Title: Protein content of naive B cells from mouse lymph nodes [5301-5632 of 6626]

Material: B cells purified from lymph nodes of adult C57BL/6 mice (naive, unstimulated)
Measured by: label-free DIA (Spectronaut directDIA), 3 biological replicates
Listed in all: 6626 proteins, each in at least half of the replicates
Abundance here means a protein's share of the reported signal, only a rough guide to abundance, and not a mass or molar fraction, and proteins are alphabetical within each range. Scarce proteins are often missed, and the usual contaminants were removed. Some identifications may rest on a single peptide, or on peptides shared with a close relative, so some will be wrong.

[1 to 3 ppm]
Abcc4 [E9Q236]; Acad11 [Q80XL6]; Accs [A2AIG8]; Adat1 [Q9JHI2]; Alg3 [Q8K2A8]; Als2 [Q920R0]; Amfr [Q9R049]; Ap4e1 [Q80V94]; Aplf [Q9D842]; Apoe [P08226]; Arl6ip1 [Q9JKW0]; Asb3 [Q9WV72].
Atf2 [P16951]; B3gat3 [P58158]; B3GNT2 [Q9Z222]; Baiap2 [Q8BKX1]; Bap1 [Q99PU7]; Basp1 [Q91XV3]; Bcl2l11 [O54918]; Bcl9l [Q67FY2]; Bet1 [O35623]; Btd [Q8CIF4]; C1galt1c1 [Q9JMG2]; Ccdc174 [Q3U155].
Ccdc71 [Q8VEG0]; Ccdc97 [Q9DBT3]; Cd209b [Q8CJ91]; Cdc37l1 [Q9CZP7]; Cep44 [Q5HZK1]; Cep68 [Q8C0D9]; Cep95 [Q8BVV7]; Cerk [Q8K4Q7]; Chchd1 [Q9CQA6]; Churc1 [Q6DG52]; Ciao2a [Q9DCL2]; Cir1 [Q9DA19].
Clk2 [O35491]; Cmss1 [Q9CZT6]; Cnst [Q8CBC4]; Col6a1 [Q04857]; Col6a3 [A0A087WS16]; Commd6 [Q3V4B5]; Coq4 [Q8BGB8]; Crybg1 [A0A0G2JG52]; Csrp2 [P97314]; Ctdnep1 [Q3TP92]; D3Ertd751e [Q8BGN2]; Daglb [Q91WC9].
Dalrd3 [Q6PJN8]; Dennd1a [Q8K382]; Derl2 [Q8BNI4]; Dgat1 [Q9Z2A7]; Dgkd [E9PUQ8]; Dgke [Q9R1C6]; Dnajc16 [Q80TN4]; Dnase2 [P56542]; Dph6 [Q9CQ28]; Dpy19l3 [Q71B07]; Eeig1 [Q78T81]; Egln1 [Q91YE3].
Egr3 [P43300]; Elf4 [Q9Z2U4]; Endod1 [Q8C522]; Entpd1 [P55772]; Eogt [Q8BYW9]; Epc2 [Q8C0I4]; Erc1 [Q99MI1]; Ergic2 [Q9CR89]; Erlec1 [Q8VEH8]; F8a1 [Q00558]; Fahd1 [Q8R0F8]; Fam151b [D3YUE4].
Fam177a1 [Q8BR63]; Fam53c [Q8BXQ8]; Fbxo46 [Q8BG80]; Fcho2 [Q3UQN2]; Fgg [Q8VCM7]; Foxn3 [Q499D0]; Foxo3 [Q9WVH4]; Ftsj1 [Q8CBC7]; Fundc1 [Q9DB70]; Galnt12 [Q8BGT9]; Galnt7 [Q80VA0]; Gorasp1 [Q91X51].
Gpbp1 [Q6NXH3]; Gpsm1 [Q6IR34]; Gse1 [Q3U3C9]; Gxylt1 [Q3UHH8]; H2-Q10 [P01898]; H2-Q8 [P14430]; Hdac8 [Q8VH37]; Hells [Q60848]; Helz [Q6DFV5]; Herc2 [Q4U2R1]; Hic2 [Q9JLZ6]; Hint3 [Q9CPS6].
Hirip3 [Q8BLH7]; Hivep2 [Q3UHF7]; Hsd17b7 [O88736]; Hspa13 [Q8BM72]; Icmt [Q9EQK7]; Ighg1 [P01868]; IGHG3 [A0A4E9FT70]; Ighv1-69 [A0A0G2JFS5]; Igkv5-48 [P01642]; Impa2 [Q91UZ5]; Ino80b [Q99PT3]; Inpp4b [Q6P1Y8].
Irgm2 [A0A140LIF8]; Isca1 [Q9D924]; Itfg1 [Q99KW9]; Itgb1bp1 [O35671]; Itm2b [O89051]; Kif3b [Q61771]; Klhl36 [Q8R124]; Klhl6 [Q6V595]; Kmt2c [Q8BRH4]; Kmt5b [Q3U8K7]; L3mbtl2 [P59178]; Lamtor4 [Q8CF66].
Ldb1 [P70662]; Lias [Q99M04]; Lin9 [Q8C735]; Lmtk2 [Q3TYD6]; Lrrc14 [Q8VC16]; Lrrc8a [Q80WG5]; Lum [P51885]; Lxn [P70202]; Maf1 [Q9D0U6]; Man1a2 [P39098]; Map2k5 [Q9WVS7]; Map3k8 [Q07174].
Mapk7 [Q9WVS8]; Mapkap1 [Q8BKH7]; Marf1 [Q8BJ34]; Mbp [P04370]; Mbtd1 [Q6P5G3]; Mcee [Q9D1I5]; Meak7 [Q8K0P3]; Med22 [Q62276]; Mettl23 [A2AA28]; Mien1 [Q9CQ86]; Mknk1 [O08605]; Mkrn2 [Q9ERV1].
Mon1a [Q6PDG8]; Mrpl32 [Q9DCI9]; Mrpl33 [Q9CQP0]; Mrpl51 [Q9CPY1]; Mrpl54 [Q9CPW3]; Mrps12 [O35680]; Mrps24 [Q9CQV5]; Mrps33 [Q9D2R8]; Mto1 [Q923Z3]; Mtrr [Q8C1A3]; Myl11 [P97457]; N4bp1 [Q6A037].
Naa20 [P61600]; Nagpa [Q8BJ48]; Ncapd2 [Q8K2Z4]; Ncoa7 [Q6DFV7]; Ndufaf5 [A2APY7]; Nedd4 [P46935]; Nemp2 [Q8CB65]; Nfxl1 [E9Q8I7]; Nhej1 [Q3KNJ2]; Nkiras2 [Q9CR56]; Nlrx1 [Q3TL44]; Nmnat3 [Q99JR6].
Nmt2 [O70311]; Nopchap1 [Q9CX66]; Nr2c2ap [Q3TV70]; Nrbf2 [Q8VCQ3]; Nt5dc3 [Q3UHB1]; Nudt15 [Q8BG93]; Ogfod3 [Q9D136]; Ormdl2 [Q9CQZ0]; Otud7a [Q8R554]; Ig kappa chain V-II region 7S34.1 (P01630); Ig kappa chain V-III region PC 3741/TEPC 111 (P01660); Ig heavy chain V-III region A4 (P01796).
Ig heavy chain V-III region HPC76 (P01804); Ig kappa chain V-VI region NQ2-17.4.1 (P04940); Ig kappa chain V-VI region NQ2-6.1 (P04945); P2ry10 [Q8BFU7]; Pagr1a [Q99L02]; Parl [Q5XJY4]; Patz1 [Q5NBY9]; Pcp4 [P63054]; Pdcd7 [Q9WTY1]; Pdp2 [Q504M2]; Pea15 [Q62048]; Pex1 [Q5BL07].
Pex6 [Q99LC9]; Pfkfb2 [P70265]; Phkb [Q7TSH2]; Phospho2 [Q9D9M5]; Pitpnm2 [Q6ZPQ6]; Pla2g15 [Q8VEB4]; Plcb3 [P51432]; Plekhg2 [Q6KAU7]; Pnisr [A2AJT4]; Pnpla2 [Q8BJ56]; Pnpla6 [Q3TRM4]; Pofut2 [Q8VHI3].
Polg2 [Q9QZM2]; Polr2l [P62876]; Polr3k [Q9CQZ7]; Polrmt [Q8BKF1]; Pphln1 [Q8K2H1]; Prkag2 [Q91WG5]; Prkce [P16054]; Prkx [Q922R0]; Prmt7 [Q922X9]; Psen1 [P49769]; Pttg1ip [Q8R143]; Pus3 [Q9JI38].
Uncharacterized protein C1orf50 homolog (Q5EBG8); UPF0711 protein C18orf21 homolog (Q5XFZ0); UPF0489 protein C5orf22 homolog (Q8BGC1); Ashwin (Q922M7); Rabac1 [Q9Z0S9]; Rabepk [Q8VCH5]; Rabggtb [P53612]; Rabl3 [Q9D4V7]; Rb1cc1 [Q9ESK9]; Rcbtb1 [Q6NXM2]; Rcc1l [Q9CYF5]; Reep4 [Q8K072].
Rere [Q80TZ9]; Resf1 [Q5DTW7]; Retreg1 [Q8VE91]; Retreg2 [Q6NS82]; Rflnb [Q5SVD0]; Rgl2 [Q61193]; Rnase6 [Q9D244]; Rnaset2a/Rnaset2b [C0HKG5]; Rnf121 [Q8R1Z9]; Rnf181 [Q9CY62]; Rnf220 [Q6PDX6]; Rnf6 [Q9DBU5].
Rpain [Q9CWY9]; Rps6kb1 [Q8BSK8]; Rrm2b [Q6PEE3]; Rusf1 [Q91W34]; Rwdd4 [Q9CPR1]; Scai [Q8C8N2]; Sdf4 [Q61112]; Selenoi [Q80TA1]; Senp6 [Q6P7W0]; Setd7 [Q8VHL1]; Siglec1 [Q62230]; Sla [Q60898].
Slain1 [Q68FF7]; Slc25a17 [O70579]; Slc25a32 [Q8BMG8]; Slc30a5 [Q8R4H9]; Slc35f6 [Q8VE96]; Slc7a1 [Q09143]; Slc9a1 [Q61165]; Smn1 [P97801]; Snx18 [Q91ZR2]; Spryd3 [E9Q9B3]; Spryd7 [Q3TFQ1]; Srfbp1 [Q9CZ91].
Ssna1 [Q9JJ94]; Stk11 [Q9WTK7]; Stmn2 [P55821]; Strada [Q3UUJ4]; Stx17 [Q9D0I4]; Sumf2 [Q8BPG6]; Supt7l [Q9CZV5]; Svil [Q8K4L3]; Tab2 [Q99K90]; Tango2 [P54797]; Tbc1d20 [Q9D9I4]; Tbc1d22b [Q80VE5].
Tceanc2 [Q8R2M0]; Tcf3 [P15806]; Tdrd3 [Q91W18]; Tfb1m [Q8JZM0]; Tgm2 [P21981]; Them4 [Q3UUI3]; Tigar [Q8BZA9]; Tmem115 [Q9WUH1]; Tmem120a [Q8C1E7]; Tmem134 [Q8R0J4]; Tmem177 [Q8BPE4]; Tmem243 [A0A0G2JEH3].
Tmem245 [B1AZA5]; Tnfrsf13b [Q9ET35]; Tom1l2 [Q5SRX1]; Top3a [O70157]; Topbp1 [Q6ZQF0]; Tor2a [Q8R1J9]; Traf3ip2 [Q8N7N6]; Trim12a [Q99PQ1]; Trim27 [Q62158]; Trmt44 [Q9D2Q2]; Tsc22d2 [E9Q7M2]; Tsen2 [Q6P7W5].
Tspyl1 [O88852]; Tstd3 [Q9D0B5]; Ttc9c [Q810A3]; Tti1 [Q91V83]; Txndc9 [Q9CQ79]; Ube2r2 [Q6ZWZ2]; Ucp1 [P12242]; Upf3a [Q3ULJ3]; Usp30 [Q3UN04]; Vma21 [Q78T54]; Vps26b [Q8C0E2]; Vti1a [O89116].
Wdr13 [Q91V09]; Wdr53 [Q9DB94]; Wrap73 [Q9JM98]; Xiap [Q60989]; Zbtb40 [Q6PCS8]; Zc3h10 [Q8R205]; Zc3h7a [E9PWW6]; Zcchc10 [Q9CX48]; Zcchc2 [Q69ZB8]; Zcchc4 [Q8BKW4]; Zfyve27 [Q3TXX3]; Znf131 [Q8K3J5].
Znf296 [E9Q6W4]; Znf319 [Q9ERR8]; Znf451 [Q8C0P7]; Znf574 [Q8BY46]; Znf639 [Q99KZ6]; Znf652 [Q5DU09]; Znf687 [Q9D2D7]; Zng1 [Q8VEH6].